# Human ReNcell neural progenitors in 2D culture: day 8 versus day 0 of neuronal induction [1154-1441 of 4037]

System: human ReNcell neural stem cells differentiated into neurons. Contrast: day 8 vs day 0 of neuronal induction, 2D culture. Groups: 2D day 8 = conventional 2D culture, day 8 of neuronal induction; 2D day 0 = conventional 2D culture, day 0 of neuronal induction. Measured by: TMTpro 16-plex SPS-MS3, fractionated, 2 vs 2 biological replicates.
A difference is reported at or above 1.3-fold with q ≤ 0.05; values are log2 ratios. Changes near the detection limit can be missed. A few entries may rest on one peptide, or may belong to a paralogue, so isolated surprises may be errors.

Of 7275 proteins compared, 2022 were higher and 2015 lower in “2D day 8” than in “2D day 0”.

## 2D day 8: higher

| Gene | Name | Log2 ratio | Same direction in | q |
| --- | --- | --- | --- | --- |
| HLA-B | HLA class I histocompatibility antigen, B alpha chain | +1.2 | 2/2 | 0.004 |
| KSR1 | Kinase suppressor of Ras 1 | +1.2 | 2/2 | 0.001 |
| PNPO | Pyridoxine-5'-phosphate oxidase | +1.2 | 2/2 | 0.004 |
| GPC6 | Glypican-6 | +1.2 | 2/2 | 0.004 |
| FMNL2 | Formin-like protein 2 | +1.2 | 2/2 | 0.003 |
| SNX18 | Sorting nexin-18 | +1.2 | 2/2 | 0.005 |
| PLSCR3 | Phospholipid scramblase 3 | +1.2 | 2/2 | 0.007 |
| MEGF10 | Multiple epidermal growth factor-like domains protein 10 | +1.2 | 2/2 | 0.003 |
| DNASE2 | Deoxyribonuclease-2-alpha | +1.2 | 2/2 | 0.005 |
| SARDH | Sarcosine dehydrogenase, mitochondrial | +1.2 | 2/2 | 0.003 |
| PTPRF | Receptor-type tyrosine-protein phosphatase F | +1.2 | 2/2 | 0.003 |
| RALGAPA1 | Ral GTPase-activating protein subunit alpha-1 | +1.2 | 2/2 | 0.001 |
| MAPK7 | Mitogen-activated protein kinase 7 | +1.2 | 2/2 | 0.002 |
| TNS1 | Tensin-1 | +1.2 | 2/2 | 0.02 |
| DHRS7 | Dehydrogenase/reductase SDR family member 7 | +1.2 | 2/2 | 0.004 |
| OXR1 | Oxidation resistance protein 1 | +1.2 | 2/2 | 0.001 |
| METRN | Meteorin | +1.2 | 2/2 | 0.01 |
| SPTAN1 | Spectrin alpha chain, non-erythrocytic 1 | +1.2 | 2/2 | 0.001 |
| HIBADH | 3-hydroxyisobutyrate dehydrogenase, mitochondrial | +1.2 | 2/2 | 0.004 |
| MFSD3 | Major facilitator superfamily domain-containing protein 3 | +1.2 | 2/2 | 0.005 |
| ACTC1 | Actin, alpha cardiac muscle 1 | +1.2 | 2/2 | 0.04 |
| TUBB2A | Tubulin beta-2A chain | +1.2 | 2/2 | 0.003 |
| RAB9A | Ras-related protein Rab-9A | +1.2 | 2/2 | 0.002 |
| MAP1A | Microtubule-associated protein 1A | +1.2 | 2/2 | 0.003 |
| FUCA2 | Plasma alpha-L-fucosidase | +1.2 | 2/2 | 0.003 |
| LRIG1 | Leucine-rich repeats and immunoglobulin-like domains protein 1 | +1.2 | 2/2 | 0.001 |
| FGGY | FGGY carbohydrate kinase domain-containing protein | +1.2 | 2/2 | 0.008 |
| TLN2 | Talin-2 | +1.2 | 2/2 | 0.002 |
| DHTKD1 | 2-oxoadipate dehydrogenase complex component E1 | +1.2 | 2/2 | 0.003 |
| HDHD2 | Haloacid dehalogenase-like hydrolase domain-containing protein 2 | +1.2 | 2/2 | 0.002 |
| HLA-C | HLA class I histocompatibility antigen, C alpha chain | +1.2 | 2/2 | 0.002 |
| CLYBL | Citramalyl-CoA lyase, mitochondrial | +1.2 | 2/2 | 0.007 |
| NAXE | NAD(P)H-hydrate epimerase | +1.2 | 2/2 | 0.003 |
| MTUS1 | Microtubule-associated tumor suppressor 1 | +1.2 | 2/2 | 0.003 |
| HSPA2 | Heat shock-related 70 kDa protein 2 | +1.2 | 2/2 | 0.006 |
| NPC2 | NPC intracellular cholesterol transporter 2 | +1.2 | 2/2 | 0.004 |
| PLD2 | Phospholipase D2 | +1.2 | 2/2 | 0.001 |
| CRPPA | D-ribitol-5-phosphate cytidylyltransferase | +1.2 | 2/2 | 0.002 |
| SYNC | Syncoilin | +1.2 | 2/2 | 0.002 |
| RGL2 | Ral guanine nucleotide dissociation stimulator-like 2 | +1.2 | 2/2 | 0.01 |
| TEP1 | Telomerase protein component 1 | +1.2 | 2/2 | 0.007 |
| TMCC1 | Transmembrane and coiled-coil domains protein 1 | +1.2 | 2/2 | 0.004 |
| ACADVL | Very long-chain specific acyl-CoA dehydrogenase, mitochondrial | +1.2 | 2/2 | 0.002 |
| PPP1R21 | Protein phosphatase 1 regulatory subunit 21 | +1.2 | 2/2 | 0.003 |
| MVP | Major vault protein | +1.2 | 2/2 | 0.002 |
| SPTBN1 | Spectrin beta chain, non-erythrocytic 1 | +1.2 | 2/2 | 0.002 |
| TMLHE | Trimethyllysine dioxygenase, mitochondrial | +1.2 | 2/2 | 0.007 |
| PTN | Pleiotrophin | +1.2 | 2/2 | 0.005 |
| CD81 | CD81 antigen | +1.2 | 2/2 | 0.006 |
| LNPK | Endoplasmic reticulum junction formation protein lunapark | +1.2 | 2/2 | 0.003 |
| HS1BP3 | HCLS1-binding protein 3 | +1.2 | 2/2 | 0.003 |
| ACOX1 | Peroxisomal acyl-coenzyme A oxidase 1 | +1.2 | 2/2 | 0.005 |
| ASPM | Abnormal spindle-like microcephaly-associated protein | +1.2 | 2/2 | 0.02 |
| MVB12B | Multivesicular body subunit 12B | +1.2 | 2/2 | 0.004 |
| SYNM | Synemin | +1.2 | 2/2 | 0.001 |
| TBC1D9 | TBC1 domain family member 9 | +1.2 | 2/2 | 0.02 |
| BDH2 | Dehydrogenase/reductase SDR family member 6 | +1.2 | 2/2 | 0.006 |
| SNX13 | Sorting nexin-13 | +1.2 | 2/2 | 0.003 |
| KLC4 | Kinesin light chain 4 | +1.2 | 2/2 | 0.002 |
| RP2 | Protein XRP2 | +1.2 | 2/2 | 0.001 |
| MAPK8IP1 | C-Jun-amino-terminal kinase-interacting protein 1 | +1.2 | 2/2 | 0.001 |
| P2RX4 | P2X purinoceptor 4 | +1.2 | 2/2 | 0.004 |
| CRBN | Protein cereblon | +1.2 | 2/2 | 0.008 |
| ADAMTS15 | A disintegrin and metalloproteinase with thrombospondin motifs 15 | +1.2 | 2/2 | 0.003 |
| DHRS7B | Dehydrogenase/reductase SDR family member 7B | +1.2 | 2/2 | 0.004 |
| MANSC1 | MANSC domain-containing protein 1 | +1.2 | 2/2 | 0.003 |
| SYT1 | Synaptotagmin-1 | +1.2 | 2/2 | 0.002 |
| CST3 | Cystatin-C | +1.2 | 2/2 | 0.007 |
| FYN | Tyrosine-protein kinase Fyn | +1.2 | 2/2 | 0.004 |
| GRIA1 | Glutamate receptor 1 | +1.2 | 2/2 | 0.006 |
| MMUT | Methylmalonyl-CoA mutase, mitochondrial | +1.2 | 2/2 | 0.003 |
| WBP2 | WW domain-binding protein 2 | +1.2 | 2/2 | 0.001 |
| IKBKE | Inhibitor of nuclear factor kappa-B kinase subunit epsilon | +1.2 | 2/2 | 0.004 |
| BCKDHA | 2-oxoisovalerate dehydrogenase subunit alpha, mitochondrial | +1.2 | 2/2 | 0.007 |
| BBIP1 | BBSome-interacting protein 1 | +1.2 | 2/2 | 0.003 |
| LMF2 | Lipase maturation factor 2 | +1.2 | 2/2 | 0.003 |
| ANK2 | Ankyrin-2 | +1.2 | 2/2 | 0.004 |
| CASP3 | Caspase-3 | +1.2 | 2/2 | 0.009 |
| HSD17B12 | Very-long-chain 3-oxoacyl-CoA reductase | +1.2 | 2/2 | 0.006 |
| SCRN1 | Secernin-1 | +1.2 | 2/2 | 0.003 |
| LMBRD2 | G-protein coupled receptor-associated protein LMBRD2 | +1.2 | 2/2 | 0.009 |
| CCDC136 | Coiled-coil domain-containing protein 136 | +1.2 | 2/2 | 0.005 |
| OAS3 | 2'-5'-oligoadenylate synthase 3 | +1.2 | 2/2 | 0.005 |
| THBS2 | Thrombospondin-2 | +1.2 | 2/2 | 0.02 |
| LRRC17 | Leucine-rich repeat-containing protein 17 | +1.1 | 2/2 | 0.005 |
| CTNNB1 | Catenin beta-1 | +1.1 | 2/2 | 0.002 |
| SORL1 | Sortilin-related receptor | +1.1 | 2/2 | 0.004 |
| CHST6 | Carbohydrate sulfotransferase 6 | +1.1 | 2/2 | 0.01 |
| MLC1 | Membrane protein MLC1 | +1.1 | 2/2 | 0.004 |
| ITGB8 | Integrin beta-8 | +1.1 | 2/2 | 0.003 |
| FBXO44 | F-box only protein 44 | +1.1 | 2/2 | 0.04 |
| KIF21A | Kinesin-like protein KIF21A | +1.1 | 2/2 | 0.002 |
| JAK2 | Tyrosine-protein kinase JAK2 | +1.1 | 2/2 | 0.004 |
| FBXL20 | F-box/LRR-repeat protein 20 | +1.1 | 2/2 | 0.005 |
| PSAT1 | Phosphoserine aminotransferase | +1.1 | 2/2 | 0.002 |
| MAPK12 | Mitogen-activated protein kinase 12 | +1.1 | 2/2 | 0.008 |
| PHGDH | D-3-phosphoglycerate dehydrogenase | +1.1 | 2/2 | 0.002 |
| CAPN1 | Calpain-1 catalytic subunit | +1.1 | 2/2 | 0.02 |
| SIDT2 | SID1 transmembrane family member 2 | +1.1 | 2/2 | 0.02 |
| NMT2 | Glycylpeptide N-tetradecanoyltransferase 2 | +1.1 | 2/2 | 0.002 |
| PCDHB9 | Protocadherin beta-9 | +1.1 | 2/2 | 0.01 |
| RNF141 | RING finger protein 141 | +1.1 | 2/2 | 0.01 |
| POLR3GL | DNA-directed RNA polymerase III subunit RPC7-like | +1.1 | 2/2 | 0.004 |
| RAPGEF2 | Rap guanine nucleotide exchange factor 2 | +1.1 | 2/2 | 0.002 |
| S100B | Protein S100-B | +1.1 | 2/2 | 0.01 |
| WWOX | WW domain-containing oxidoreductase | +1.1 | 2/2 | 0.004 |
| PLEC | Plectin | +1.1 | 2/2 | 0.001 |
| NRP2 | Neuropilin-2 | +1.1 | 2/2 | 0.002 |
| CTSL | Procathepsin L | +1.1 | 2/2 | 0.003 |
| ECHDC3 | Enoyl-CoA hydratase domain-containing protein 3, mitochondrial | +1.1 | 2/2 | 0.002 |
| CCN1 | CCN family member 1 | +1.1 | 2/2 | 0.006 |
| REEP5 | Receptor expression-enhancing protein 5 | +1.1 | 2/2 | 0.01 |
| EPHA7 | Ephrin type-A receptor 7 | +1.1 | 2/2 | 0.002 |
| FZD7 | Frizzled-7 | +1.1 | 2/2 | 0.003 |
| MEGF9 | Multiple epidermal growth factor-like domains protein 9 | +1.1 | 2/2 | 0.01 |
| SCOC | Short coiled-coil protein | +1.1 | 2/2 | 0.004 |
| SLC25A25 | Mitochondrial adenyl nucleotide antiporter SLC25A25 | +1.1 | 2/2 | 0.008 |
| PLXNB3 | Plexin-B3 | +1.1 | 2/2 | 0.002 |
| PDZD8 | PDZ domain-containing protein 8 | +1.1 | 2/2 | 0.01 |
| ARL15 | ADP-ribosylation factor-like protein 15 | +1.1 | 2/2 | 0.003 |
| SLC25A20 | Mitochondrial carnitine/acylcarnitine carrier protein | +1.1 | 2/2 | 0.01 |
| KALRN | Kalirin | +1.1 | 2/2 | 0.01 |
| EXD2 | Exonuclease 3'-5' domain-containing protein 2 | +1.1 | 2/2 | 0.003 |
| HSD17B4 | Peroxisomal multifunctional enzyme type 2 | +1.1 | 2/2 | 0.003 |
| OTUD1 | OTU domain-containing protein 1 | +1.1 | 2/2 | 0.02 |
| PACS2 | Phosphofurin acidic cluster sorting protein 2 | +1.1 | 2/2 | 0.004 |
| RBSN | Rabenosyn-5 | +1.1 | 2/2 | 0.002 |
| OTC | Ornithine transcarbamylase, mitochondrial | +1.1 | 2/2 | 0.03 |
| CYHR1 | Cysteine and histidine-rich protein 1 | +1.1 | 2/2 | 0.008 |
| JAM2 | Junctional adhesion molecule B | +1.1 | 2/2 | 0.007 |
| HDAC10 | Polyamine deacetylase HDAC10 | +1.1 | 2/2 | 0.005 |
| NIT1 | Deaminated glutathione amidase | +1.1 | 2/2 | 0.008 |
| RALGAPB | Ral GTPase-activating protein subunit beta | +1.1 | 2/2 | 0.007 |
| SCP2 | Sterol carrier protein 2 | +1.1 | 2/2 | 0.001 |
| SOS2 | Son of sevenless homolog 2 | +1.1 | 2/2 | 0.002 |
| TSC1 | Hamartin | +1.1 | 2/2 | 0.003 |
| NEDD4L | E3 ubiquitin-protein ligase NEDD4-like | +1.1 | 2/2 | 0.002 |
| MAPRE3 | Microtubule-associated protein RP/EB family member 3 | +1.1 | 2/2 | 0.006 |
| DECR1 | 2,4-dienoyl-CoA reductase [(3E)-enoyl-CoA-producing], mitochondrial | +1.1 | 2/2 | 0.003 |
| HSD17B8 | (3R)-3-hydroxyacyl-CoA dehydrogenase | +1.1 | 2/2 | 0.003 |
| ACOT13 | Acyl-coenzyme A thioesterase 13 | +1.1 | 2/2 | 0.004 |
| MAP9 | Microtubule-associated protein 9 | +1.1 | 2/2 | 0.03 |
| FLRT3 | Leucine-rich repeat transmembrane protein FLRT3 | +1.1 | 2/2 | 0.002 |
| ANKIB1 | Ankyrin repeat and IBR domain-containing protein 1 | +1.1 | 2/2 | 0.005 |

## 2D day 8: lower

| Gene | Protein name | Log2 ratio | Same direction in | q |
| --- | --- | --- | --- | --- |
| SLC38A2 | Sodium-coupled neutral amino acid symporter 2 | -1.1 | 2/2 | 0.02 |
| DIXDC1 | Dixin | -1.1 | 2/2 | 0.002 |
| RBM6 | RNA-binding protein 6 | -1.1 | 2/2 | 0.003 |
| EIF4EBP1 | Eukaryotic translation initiation factor 4E-binding protein 1 | -1.1 | 2/2 | 0.006 |
| AK6 | Adenylate kinase isoenzyme 6 | -1.1 | 2/2 | 0.003 |
| COA7 | Cytochrome c oxidase assembly factor 7 | -1.1 | 2/2 | 0.002 |
| ZNF738 | Zinc finger protein 738 | -1.1 | 2/2 | 0.002 |
| NSUN6 | tRNA (cytosine(72)-C(5))-methyltransferase NSUN6 | -1.1 | 2/2 | 0.01 |
| RSBN1L | Lysine-specific demethylase RSBN1L | -1.1 | 2/2 | 0.002 |
| DUS3L | tRNA-dihydrouridine(47) synthase [NAD(P)(+)]-like | -1.1 | 2/2 | 0.001 |
| SYNJ2 | Synaptojanin-2 | -1.1 | 2/2 | 0.001 |
| CDK8 | Cyclin-dependent kinase 8 | -1.1 | 2/2 | 0.002 |
| LUC7L | Putative RNA-binding protein Luc7-like 1 | -1.1 | 2/2 | 0.005 |
| FREM2 | FRAS1-related extracellular matrix protein 2 | -1.1 | 2/2 | 0.003 |
| TSR1 | Pre-rRNA-processing protein TSR1 homolog | -1.1 | 2/2 | 0.004 |
| BRIX1 | Ribosome biogenesis protein BRX1 homolog | -1.1 | 2/2 | 0.002 |
| FRMPD1 | FERM and PDZ domain-containing protein 1 | -1.1 | 2/2 | 0.03 |
| SLC4A1AP | Kanadaptin | -1.1 | 2/2 | 0.002 |
| POLR3E | DNA-directed RNA polymerase III subunit RPC5 | -1.1 | 2/2 | 0.004 |
| M6PR | Cation-dependent mannose-6-phosphate receptor | -1.1 | 2/2 | 0.004 |
| POLR3A | DNA-directed RNA polymerase III subunit RPC1 | -1.0 | 2/2 | 0.002 |
| METTL1 | tRNA (guanine-N(7)-)-methyltransferase | -1.0 | 2/2 | 0.006 |
| SUOX | Sulfite oxidase, mitochondrial | -1.0 | 2/2 | 0.002 |
| POLR2F | DNA-directed RNA polymerases I, II, and III subunit RPABC2 | -1.0 | 2/2 | 0.01 |
| PNO1 | RNA-binding protein PNO1 | -1.0 | 2/2 | 0.002 |
| KCTD10 | BTB/POZ domain-containing adapter for CUL3-mediated RhoA degradation protein 3 | -1.0 | 2/2 | 0.003 |
| PA2G4 | Proliferation-associated protein 2G4 | -1.0 | 2/2 | 0.002 |
| MAZ | Myc-associated zinc finger protein | -1.0 | 2/2 | 0.01 |
| MYCBP | c-Myc-binding protein | -1.0 | 2/2 | 0.002 |
| ZNF598 | E3 ubiquitin-protein ligase ZNF598 | -1.0 | 2/2 | 0.002 |
| RIOK1 | Serine/threonine-protein kinase RIO1 | -1.0 | 2/2 | 0.004 |
| PDCD2 | Programmed cell death protein 2 | -1.0 | 2/2 | 0.03 |
| BRPF1 | Peregrin | -1.0 | 2/2 | 0.002 |
| EIF4A1 | Eukaryotic initiation factor 4A-I | -1.0 | 2/2 | 0.004 |
| BCAT1 | Branched-chain-amino-acid aminotransferase, cytosolic | -1.0 | 2/2 | 0.002 |
| POLR1C | DNA-directed RNA polymerases I and III subunit RPAC1 | -1.0 | 2/2 | 0.02 |
| MAD2L2 | Mitotic spindle assembly checkpoint protein MAD2B | -1.0 | 2/2 | 0.001 |
| POGLUT3 | Protein O-glucosyltransferase 3 | -1.0 | 2/2 | 0.002 |
| SENP6 | Sentrin-specific protease 6 | -1.0 | 2/2 | 0.01 |
| XPO5 | Exportin-5 | -1.0 | 2/2 | 0.006 |
| EPHB4 | Ephrin type-B receptor 4 | -1.0 | 2/2 | 0.007 |
| PTMA | Prothymosin alpha | -1.0 | 2/2 | 0.002 |
| NOC2L | Nucleolar complex protein 2 homolog | -1.0 | 2/2 | 0.005 |
| RNF113A | E3 ubiquitin-protein ligase RNF113A | -1.0 | 2/2 | 0.004 |
| BEND3 | BEN domain-containing protein 3 | -1.0 | 2/2 | 0.002 |
| CBSL | Cystathionine beta-synthase-like protein | -1.0 | 2/2 | 0.007 |
| P3H2 | Prolyl 3-hydroxylase 2 | -1.0 | 2/2 | 0.01 |
| RBM28 | RNA-binding protein 28 | -1.0 | 2/2 | 0.03 |
| RPP21 | Ribonuclease P protein subunit p21 | -1.0 | 2/2 | 0.008 |
| NAA50 | N-alpha-acetyltransferase 50 | -1.0 | 2/2 | 0.02 |
| TMSB10 | Thymosin beta-10 | -1.0 | 2/2 | 0.01 |
| METTL5 | rRNA N(6)-adenosine-methyltransferase METTL5 | -1.0 | 2/2 | 0.002 |
| ITPRIP | Inositol 1,4,5-trisphosphate receptor-interacting protein | -1.0 | 2/2 | 0.02 |
| RPP30 | Ribonuclease P protein subunit p30 | -1.0 | 2/2 | 0.002 |
| GRPEL1 | GrpE protein homolog 1, mitochondrial | -1.0 | 2/2 | 0.001 |
| TSEN2 | tRNA-splicing endonuclease subunit Sen2 | -1.0 | 2/2 | 0.005 |
| PCID2 | PCI domain-containing protein 2 | -1.0 | 2/2 | 0.002 |
| DDX51 | ATP-dependent RNA helicase DDX51 | -1.0 | 2/2 | 0.004 |
| DDX31 | ATP-dependent DNA helicase DDX31 | -1.0 | 2/2 | 0.002 |
| REXO4 | RNA exonuclease 4 | -1.0 | 2/2 | 0.002 |
| GATAD2A | Transcriptional repressor p66-alpha | -1.0 | 2/2 | 0.003 |
| GLRX3 | Glutaredoxin-3 | -1.0 | 2/2 | 0.004 |
| HAUS8 | HAUS augmin-like complex subunit 8 | -1.0 | 2/2 | 0.01 |
| MAN2A1 | Alpha-mannosidase 2 | -1.0 | 2/2 | 0.004 |
| CHTF8 | Chromosome transmission fidelity protein 8 homolog | -1.0 | 2/2 | 0.002 |
| GRSF1 | G-rich sequence factor 1 | -1.0 | 2/2 | 0.004 |
| INO80E | INO80 complex subunit E | -1.0 | 2/2 | 0.002 |
| ZCCHC3 | Zinc finger CCHC domain-containing protein 3 | -1.0 | 2/2 | 0.002 |
| GTF2E2 | Transcription initiation factor IIE subunit beta | -1.0 | 2/2 | 0.002 |
| ZNF639 | Zinc finger protein 639 | -1.0 | 2/2 | 0.005 |
| MALSU1 | Mitochondrial assembly of ribosomal large subunit protein 1 | -1.0 | 2/2 | 0.002 |
| DCUN1D5 | DCN1-like protein 5 | -1.0 | 2/2 | 0.002 |
| NSUN5 | 28S rRNA (cytosine-C(5))-methyltransferase | -1.0 | 2/2 | 0.002 |
| NUP50 | Nuclear pore complex protein Nup50 | -1.0 | 2/2 | 0.004 |
| DDI2 | Protein DDI1 homolog 2 | -1.0 | 2/2 | 0.002 |
| NFRKB | Nuclear factor related to kappa-B-binding protein | -1.0 | 2/2 | 0.002 |
| TRMT10A | tRNA methyltransferase 10 homolog A | -1.0 | 2/2 | 0.002 |
| MRM1 | rRNA methyltransferase 1, mitochondrial | -1.0 | 2/2 | 0.003 |
| NR2F6 | Nuclear receptor subfamily 2 group F member 6 | -1.0 | 2/2 | 0.003 |
| NLRP2 | NACHT, LRR and PYD domains-containing protein 2 | -1.0 | 2/2 | 0.01 |
| RRP9 | U3 small nucleolar RNA-interacting protein 2 | -1.0 | 2/2 | 0.01 |
| TDG | G/T mismatch-specific thymine DNA glycosylase | -1.0 | 2/2 | 0.008 |
| SCAF11 | Protein SCAF11 | -1.0 | 2/2 | 0.008 |
| NUFIP2 | FMR1-interacting protein NUFIP2 | -1.0 | 2/2 | 0.002 |
| UHRF2 | E3 ubiquitin-protein ligase UHRF2 | -1.0 | 2/2 | 0.002 |
| GSKIP | GSK3B-interacting protein | -1.0 | 2/2 | 0.004 |
| TIMM23 | Mitochondrial import inner membrane translocase subunit Tim23 | -1.0 | 2/2 | 0.01 |
| RIOK2 | Serine/threonine-protein kinase RIO2 | -1.0 | 2/2 | 0.002 |
| YBX1 | Y-box-binding protein 1 | -1.0 | 2/2 | 0.004 |
| PLOD3 | Multifunctional procollagen lysine hydroxylase and glycosyltransferase LH3 | -1.0 | 2/2 | 0.003 |
| NCL | Nucleolin | -1.0 | 2/2 | 0.002 |
| GNE | Bifunctional UDP-N-acetylglucosamine 2-epimerase/N-acetylmannosamine kinase | -1.0 | 2/2 | 0.002 |
| SHC1 | SHC-transforming protein 1 | -1.0 | 2/2 | 0.005 |
| URB2 | Unhealthy ribosome biogenesis protein 2 homolog | -1.0 | 2/2 | 0.002 |
| CLMN | Calmin | -1.0 | 2/2 | 0.005 |
| ZNF644 | Zinc finger protein 644 | -1.0 | 2/2 | 0.002 |
| L3MBTL2 | Lethal(3)malignant brain tumor-like protein 2 | -1.0 | 2/2 | 0.002 |
| RBM34 | RNA-binding protein 34 | -1.0 | 2/2 | 0.002 |
| ANP32B | Acidic leucine-rich nuclear phosphoprotein 32 family member B | -1.0 | 2/2 | 0.009 |
| MAT2A | S-adenosylmethionine synthase isoform type-2 | -1.0 | 2/2 | 0.005 |
| IDE | Insulin-degrading enzyme | -1.0 | 2/2 | 0.002 |
| NIFK | MKI67 FHA domain-interacting nucleolar phosphoprotein | -1.0 | 2/2 | 0.002 |
| STEEP1 | STING ER exit protein | -1.0 | 2/2 | 0.002 |
| LRWD1 | Leucine-rich repeat and WD repeat-containing protein 1 | -1.0 | 2/2 | 0.002 |
| APEX2 | DNA-(apurinic or apyrimidinic site) endonuclease 2 | -1.0 | 2/2 | 0.007 |
| METTL15 | 12S rRNA N(4)-cytidine methyltransferase METTL15 | -1.0 | 2/2 | 0.004 |
| RBM27 | RNA-binding protein 27 | -1.0 | 2/2 | 0.002 |
| TSEN34 | tRNA-splicing endonuclease subunit Sen34 | -1.0 | 2/2 | 0.005 |
| TMED3 | Transmembrane emp24 domain-containing protein 3 | -1.0 | 2/2 | 0.003 |
| POP1 | Ribonucleases P/MRP protein subunit POP1 | -1.0 | 2/2 | 0.007 |
| BRD2 | Bromodomain-containing protein 2 | -1.0 | 2/2 | 0.01 |
| MED15 | Mediator of RNA polymerase II transcription subunit 15 | -1.0 | 2/2 | 0.002 |
| KIN | DNA/RNA-binding protein KIN17 | -1.0 | 2/2 | 0.005 |
| CDC27 | Cell division cycle protein 27 homolog | -1.0 | 2/2 | 0.003 |
| SRFBP1 | Serum response factor-binding protein 1 | -1.0 | 2/2 | 0.006 |
| RPL23A | Large ribosomal subunit protein uL23 | -1.0 | 2/2 | 0.004 |
| BRAT1 | Integrator complex assembly factor BRAT1 | -1.0 | 2/2 | 0.009 |
| CCNL2 | Cyclin-L2 | -1.0 | 2/2 | 0.003 |
| ORC2 | Origin recognition complex subunit 2 | -1.0 | 2/2 | 0.003 |
| AHCTF1 | Protein ELYS | -1.0 | 2/2 | 0.004 |
| DCP1A | mRNA-decapping enzyme 1A | -1.0 | 2/2 | 0.002 |
| ERICH1 | Glutamate-rich protein 1 | -1.0 | 2/2 | 0.002 |
| DDX54 | ATP-dependent RNA helicase DDX54 | -1.0 | 2/2 | 0.002 |
| MIEF1 | Mitochondrial ribosome and complex I assembly factor AltMIEF1 | -1.0 | 2/2 | 0.003 |
| LRIF1 | Ligand-dependent nuclear receptor-interacting factor 1 | -1.0 | 2/2 | 0.003 |
| PRRC2A | Protein PRRC2A | -1.0 | 2/2 | 0.005 |
| ENDOG | Endonuclease G, mitochondrial | -1.0 | 2/2 | 0.02 |
| ALDH18A1 | Delta-1-pyrroline-5-carboxylate synthase | -1.0 | 2/2 | 0.002 |
| MIER3 | Mesoderm induction early response protein 3 | -1.0 | 2/2 | 0.01 |
| TIA1 | Cytotoxic granule associated RNA binding protein TIA1 | -1.0 | 2/2 | 0.002 |
| RLIM | E3 ubiquitin-protein ligase RLIM | -1.0 | 2/2 | 0.03 |
| CCNK | Cyclin-K | -1.0 | 2/2 | 0.003 |
| POLRMT | DNA-directed RNA polymerase, mitochondrial | -1.0 | 2/2 | 0.002 |
| FTL | Ferritin light chain | -1.0 | 2/2 | 0.005 |
| RPS28 | Small ribosomal subunit protein eS28 | -1.0 | 2/2 | 0.003 |
| FSAF1 | 40S small subunit processome assembly factor 1 | -1.0 | 2/2 | 0.007 |
| PDCD5 | Programmed cell death protein 5 | -1.0 | 2/2 | 0.005 |
| NCBP3 | Nuclear cap-binding protein subunit 3 | -1.0 | 2/2 | 0.006 |
| ZNHIT2 | Zinc finger HIT domain-containing protein 2 | -0.9 | 2/2 | 0.007 |
| NANP | N-acylneuraminate-9-phosphatase | -0.9 | 2/2 | 0.02 |
| SPTLC2 | Serine palmitoyltransferase 2 | -0.9 | 2/2 | 0.01 |
| HMOX1 | Heme oxygenase 1 | -0.9 | 2/2 | 0.01 |
| MAX | Protein max | -0.9 | 2/2 | 0.006 |
| L3MBTL3 | Lethal(3)malignant brain tumor-like protein 3 | -0.9 | 2/2 | 0.002 |